== NCU00481 (A-pheromone processing metallopeptidase Ste23) in Neurospora crassa ==

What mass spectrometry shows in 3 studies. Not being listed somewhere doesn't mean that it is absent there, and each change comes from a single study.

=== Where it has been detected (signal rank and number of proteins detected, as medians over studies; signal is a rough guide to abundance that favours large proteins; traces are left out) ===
* conidia; rank 180 of 3600 (1 study)
* mycelium; rank 640 of 3600 (1 study)
* cultured cells; rank 760 of 3200 (2 studies, 660 to 860)